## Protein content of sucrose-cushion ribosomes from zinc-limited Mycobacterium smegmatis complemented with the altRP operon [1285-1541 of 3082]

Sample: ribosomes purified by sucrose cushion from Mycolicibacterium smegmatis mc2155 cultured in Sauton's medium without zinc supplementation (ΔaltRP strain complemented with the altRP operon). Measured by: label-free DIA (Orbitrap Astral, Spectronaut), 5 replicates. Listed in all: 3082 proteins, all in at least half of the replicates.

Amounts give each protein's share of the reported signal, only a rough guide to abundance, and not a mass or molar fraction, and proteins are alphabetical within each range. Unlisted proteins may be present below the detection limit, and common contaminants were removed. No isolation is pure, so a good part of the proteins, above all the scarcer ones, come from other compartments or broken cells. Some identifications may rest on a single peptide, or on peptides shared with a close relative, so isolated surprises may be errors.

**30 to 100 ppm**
Gene name	Protein name
argC	N-acetyl-gamma-glutamyl-phosphate reductase
argD	Acetylornithine aminotransferase
cobD	Cobalamin biosynthesis protein CobD
cysD	Sulfate adenylyltransferase subunit 2
cysM	Cysteine synthase B
cysT	Sulfate transport system permease protein CysT
dprE2	Decaprenylphosphoryl-2-keto-beta-D-erythro-pentose reductase
dxs	1-deoxy-D-xylulose-5-phosphate synthase
egtB	Hercynine oxygenase
egtC	Gamma-glutamyl-hercynylcysteine sulfoxide hydrolase
fmt	Methionyl-tRNA formyltransferase
folP	Dihydropteroate synthase
gcvT	Aminomethyltransferase
gpmA	2,3-bisphosphoglycerate-dependent phosphoglycerate mutase
gpsA	Glycerol-3-phosphate dehydrogenase
greA	Transcription elongation factor GreA
guaA	GMP synthase [glutamine-hydrolyzing]
hemG	Coproporphyrinogen III oxidase
hpt	Hypoxanthine phosphoribosyltransferase
katA	catalase
ksdD	3-oxosteroid 1-dehydrogenase
ksgA	Ribosomal RNA small subunit methyltransferase A
leuB	3-isopropylmalate dehydrogenase
leuC	3-isopropylmalate dehydratase large subunit
lipA	Lipoyl synthase
lysA	Diaminopimelate decarboxylase
mbtH	Conserved domain protein
menA	1,4-dihydroxy-2-naphthoate octaprenyltransferase
mmpL	MmpL
mmpL4b	Mmpl4b
mntH	Divalent metal cation transporter MntH
modA	Molybdate ABC transporter, periplasmic molybdate-binding protein
mshA	D-inositol 3-phosphate glycosyltransferase
MSMEG_0047	DUF5642 domain-containing protein
MSMEG_0067	CobQ/CobB/MinD/ParA nucleotide binding domain-containing protein
MSMEG_0071	ESX-1 secretion-associated protein EspK
MSMEG_0085	protein-N(pi)-phosphohistidine--D-fructose phosphotransferase
MSMEG_0097	Oxidoreductase, zinc-binding dehydrogenase family protein
MSMEG_0108	Acyl-CoA dehydrogenase
MSMEG_0219	RNA polymerase sigma factor
MSMEG_0222	DUF2786 domain-containing protein
MSMEG_0244	Two component response transcriptional regulatory protein prra
MSMEG_0246	histidine kinase
MSMEG_0251	NYN domain-containing protein
MSMEG_0260	DNA-binding protein
MSMEG_0261	P40 protein
MSMEG_0268	Transcriptional regulator, GntR family protein
MSMEG_0363	TetR-family protein regulatory protein
MSMEG_0368	Alanine and proline rich protein
MSMEG_0386	NAD dependent epimerase/dehydratase family protein
MSMEG_0502	Glucosidase
MSMEG_0594	Iron-sulfur cluster binding protein
MSMEG_0703	Mycothiol-dependent maleylpyruvate isomerase metal-binding domain-containing protein
MSMEG_0762	Cytochrome P450 FAS1
MSMEG_0763	Antibiotic transporter
MSMEG_0771	Oxidoreductase YqjQ
MSMEG_0775	Metallo-beta-lactamase superfamily protein
MSMEG_0778	Transcriptional regulator
MSMEG_0779	3-oxoacyl-[acyl-carrier-protein] reductase MabA
MSMEG_0863	Short chain dehydrogenase
MSMEG_0877	Dihydrodipicolinate synthase
MSMEG_0916	Transcriptional regulator, TetR family protein
MSMEG_0927	DUF2505 domain-containing protein
MSMEG_0930	Serine 3-dehydrogenase
MSMEG_0932	ROK family protein
MSMEG_0934	Histidine kinase
MSMEG_0946	NAD dependent epimerase/dehydratase family protein
MSMEG_0947	Acyltransferase
MSMEG_0980	Signal transduction histidine kinase
MSMEG_0993	histidine kinase
MSMEG_1035	Glycosyltransferase RgtA/B/C/D-like domain-containing protein
MSMEG_1047	Nudix hydrolase
MSMEG_1052	Amino acid carrier protein
MSMEG_1060	Lsr2 protein
MSMEG_1111	Thioredoxin-like fold domain-containing protein
MSMEG_1189	Integral membrane protein
MSMEG_1293	Xanthine/uracil permeases family protein
MSMEG_1303	Transcriptional regulator
MSMEG_1305	TetR family protein regulatory protein
MSMEG_1350	Cyclopropane-fatty-acyl-phospholipid synthase 1
MSMEG_1381	MmpS5 protein
MSMEG_1397	Transcriptional regulator, TetR family protein
MSMEG_1494	Transcriptional regulatory protein DegU
MSMEG_1502	ABC transporter, ATP-binding protein
MSMEG_1518	NfeD-like C-terminal domain-containing protein
MSMEG_1599	RNA polymerase sigma-70 factor
MSMEG_1622	DNA repair polymerase
MSMEG_1636	Putative tRNA (cytidine(34)-2'-O)-methyltransferase
MSMEG_1638	Roadblock/LC7 domain protein
MSMEG_1646	Ribosomal RNA adenine dimethylase family protein
MSMEG_1663	Transcriptional regulator, AsnC family protein
MSMEG_1739	Enoyl-CoA hydratase/isomerase family protein
MSMEG_1741	TetR-family protein transcriptional regulator
MSMEG_1743	Fatty acid desaturase
MSMEG_1749	Monooxygenase
MSMEG_1773	Iron-containing redox enzyme family protein
MSMEG_1794	Dehydrogenase
MSMEG_1812	Acetyl-/propionyl-coenzyme A carboxylase AccE5
MSMEG_1817	Probable conserved transmembrane protein
MSMEG_1869	SseB protein N-terminal domain-containing protein
MSMEG_1882	Diacylglycerol O-acyltransferase
MSMEG_1886	Fatty acid desaturase
MSMEG_1892	Transferase
MSMEG_1902	Transcriptional regulator
MSMEG_1941	DNA 3'-5' helicase
MSMEG_1944	Membrane protein
MSMEG_1947	Glutaredoxin domain-containing protein
MSMEG_2035	Amine oxidase [flavin-containing] B
MSMEG_2087	Transporter, small conductance mechanosensitive ion channel (MscS) family protein
MSMEG_2173	GntR-family protein transcriptional regulator
MSMEG_2420	DUF4878 domain-containing protein
MSMEG_2529	Glyoxylate reductase
MSMEG_2585	DUF1707 domain-containing protein
MSMEG_2630	DHH family protein
MSMEG_2643	DUF1802 family protein
MSMEG_2725	Glutamate transporter permease protein GluD
MSMEG_2778	Ribonuclease D
MSMEG_2928	Integral membrane protein
MSMEG_2978	ABC transporter ATP-binding protein
MSMEG_2979	ABC transporter ATP-binding protein
MSMEG_3040	Beta-lactamase
MSMEG_3062	Membrane protein (DUF2207)
MSMEG_3118	ABC transporter efflux protein, DrrB family protein
MSMEG_3125	Cysteine desulfurase
MSMEG_3178	DNA-directed DNA polymerase
MSMEG_3214	Restriction endonuclease
MSMEG_3229	DUF4190 domain-containing protein
MSMEG_3259	Dibenzothiophene monooxygenase
MSMEG_3263	Xylulose kinase
MSMEG_3335	Transcriptional regulator, IclR family protein, putative
MSMEG_3379	2-deoxy-D-gluconate 3-dehydrogenase
MSMEG_3396	Transcriptional regulator, IclR family protein
MSMEG_3469	TetR family protein transcriptional regulator
MSMEG_3532	Serine/threonine dehydratase family protein
MSMEG_3683	Uncharacterized protein
MSMEG_3751	Hemolysin A
MSMEG_3852	Aliphatic sulfonate binding protein
MSMEG_3862	FxsA cytoplasmic membrane protein
MSMEG_3873	Cobalamin biosynthesis protein cobIJ
MSMEG_3884	DUF4333 domain-containing protein
MSMEG_4039	Aryl-alcohol dehydrogenase
MSMEG_4083	Monooxygenase
MSMEG_4087	Major facilitator superfamily protein
MSMEG_4121	GntR-family protein transcriptional regulator
MSMEG_4193	Phosphoglycerate mutase family protein
MSMEG_4220	Pyridoxal phosphate homeostasis protein
MSMEG_4221	Purine nucleoside phosphorylase
MSMEG_4238	N-acetyltransferase domain-containing protein
MSMEG_4241	Alpha-(1->6)-mannopyranosyltransferase A
MSMEG_4261	Cytochrome bc1 complex cytochrome c subunit
MSMEG_4264	Transmembrane protein
MSMEG_4292	Integral membrane protein
MSMEG_4301	Acyl-CoA synthase
MSMEG_4306	C4-type zinc ribbon domain-containing protein
MSMEG_4396	Isochorismatase hydrolase
MSMEG_4455	Beta-lactamase
MSMEG_4527	assimilatory sulfite reductase (ferredoxin)
MSMEG_4536	Thioester domain-containing protein
MSMEG_4555	LppR protein
MSMEG_4557	ABC transporter, ATP-binding protein
MSMEG_4569	DUF403 domain-containing protein
MSMEG_4658	Sugar ABC transporter substrate-binding protein
MSMEG_4717	Carboxyl transferase domain protein
MSMEG_4767	Major facilitator superfamily protein permease
MSMEG_4893	Neutral zinc metallopeptidase
MSMEG_4900	Pks14 protein
MSMEG_4917	Tetratricopeptide repeat domain protein
MSMEG_4953	Transcriptional regulator
MSMEG_4976	Isochorismatase hydrolase
MSMEG_5032	Transcriptional regulator
MSMEG_5043	LprE protein
MSMEG_5051	Major facilitator superfamily protein
MSMEG_5055	NAD-dependent malic enzyme
MSMEG_5114	Acyl-CoA synthase
MSMEG_5121	Aminotransferase
MSMEG_5184	Alpha-methylacyl-CoA racemase, putative
MSMEG_5197	Long-chain specific acyl-CoA dehydrogenase
MSMEG_5212	Secreted protein
MSMEG_5219	Riboflavin biosynthesis protein RibD C-domain protein
MSMEG_5236	Dienelactone hydrolase family protein
MSMEG_5248	Acyl-[ACP] desaturase
MSMEG_5283	Hydrolase, CocE/NonD family protein
MSMEG_5284	Patatin
MSMEG_5285	Phospholipase, patatin family protein
MSMEG_5291	Acyl-CoA synthase
MSMEG_5308	Seven-bladed beta-propeller protein MSMEG_5308
MSMEG_5414	Septum formation initiator subfamily protein, putative
MSMEG_5442	Glutamate dehydrogenase
MSMEG_5486	Peptidase S1 and S6, chymotrypsin/Hap
MSMEG_5517	Integral membrane protein
MSMEG_5536	Intracellular chorismate mutase
MSMEG_5545	DNA-(apurinic or apyrimidinic site) lyase
MSMEG_5554	Antar domain protein
MSMEG_5566	Transcriptional regulator
MSMEG_5568	Clavaldehyde dehydrogenase
MSMEG_5593	Pyruvate dehydrogenase
MSMEG_5645	ABC transporter domain-containing protein
MSMEG_5719	Oxidoreductase
MSMEG_5760	GntR-family protein regulator
MSMEG_5796	Glycine cleavage T-protein (Aminomethyl transferase)
MSMEG_5804	Uncharacterized protein
MSMEG_5816	DoxX family protein
MSMEG_5837	Glutathione peroxidase
MSMEG_5884	3-hydroxyisobutyrate dehydrogenase family protein
MSMEG_5896	Virulence factor Mce family protein
MSMEG_5940	2-keto-4-pentenoate hydratase
MSMEG_6008	Acetyl-CoA acetyltransferase
MSMEG_6044	HTH-type transcriptional regulator MSMEG_6044/MSMEI_5883
MSMEG_6058	Cadmium transporting P-type ATPase
MSMEG_6071	Metallo-beta-lactamase superfamily protein
MSMEG_6125	Transcriptional regulatory protein
MSMEG_6141	N-acyl-D-glutamate amidohydrolase
MSMEG_6198	DNA-binding protein, putative
MSMEG_6210	Phosphodiesterase
MSMEG_6273	Integral membrane protein
MSMEG_6283	FAD binding domain protein
MSMEG_6288	Transmembrane protein
MSMEG_6408	Acyltransferase family protein
MSMEG_6430	Uncharacterized protein
MSMEG_6474	Nucleoside-diphosphate-sugar epimerase
MSMEG_6479	Transcriptional regulator
MSMEG_6519	Pyridoxamine 5'-phosphate oxidase family protein
MSMEG_6542	B12 binding domain protein
MSMEG_6575	Beta-lactamase
MSMEG_6594	Amino acid ABC transporter, permease protein, 3-TM region, His/Glu/Gln/Arg/opine
MSMEG_6597	Hydrolase of the alpha/beta superfamily protein
MSMEG_6614	Integral membrane protein
MSMEG_6661	O-methyltransferase, putative
MSMEG_6677	Transcriptional regulator, LysR family protein
MSMEG_6731	Transcriptional regulatory protein
MSMEG_6804	Sugar ABC transporter substrate-binding protein
MSMEG_6926	tRNA adenylyltransferase
MSMEG_6935	N-acetylmuramoyl-L-alanine amidase
murT	Lipid II isoglutaminyl synthase (glutamine-hydrolyzing) subunit MurT
nagB	Glucosamine-6-phosphate deaminase
nhaA	Na(+)/H(+) antiporter NhaA
opcA	OpcA protein
orB	Alpha oxoglutarate ferredoxin oxidoreductase, beta subunit
poxB	Pyruvate dehydrogenase [ubiquinone]
ppk	Polyphosphate kinase
proS	Proline--tRNA ligase
pta	Phosphate acetyltransferase
pth	Peptidyl-tRNA hydrolase
purQ	Phosphoribosylformylglycinamidine synthase subunit PurQ
relA	GTP pyrophosphokinase
rlmN	Probable dual-specificity RNA methyltransferase RlmN
rnc	Ribonuclease 3
rph	Ribonuclease PH
smpB	SsrA-binding protein
tag	DNA-3-methyladenine glycosylase I
tatB	Sec-independent protein translocase protein TatB
tatC	Sec-independent protein translocase protein TatC
tyrS	Tyrosine--tRNA ligase
ureA	Urease subunit gamma
ureB	Urease subunit beta
valS	Valine--tRNA ligase
wecA	Decaprenyl-phosphate N-acetylglucosaminephosphotransferase